## Trypanosoma cruzi 25 kDa elongation factor 1-beta (P34827)

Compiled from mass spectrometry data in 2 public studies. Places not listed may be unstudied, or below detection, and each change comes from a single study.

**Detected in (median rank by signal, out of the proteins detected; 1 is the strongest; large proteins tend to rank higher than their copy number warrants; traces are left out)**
cultured cells (Trypanosoma cruzi with Rattus norvegicus)  #150 of 3100 (1 study)
cultured cells  #250 of 2600 (2 studies, 78 to 420)

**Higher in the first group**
cell-derived trypomastigotes vs epimastigotes [Trypanosoma cruzi Sylvio X10 cell culture-derived trypomastigotes from infected H9-C2 cardiomyocyte cultures vs Trypanosoma cruzi Sylvio X10 epimastigotes from axenic culture]: 1.4× (n=4)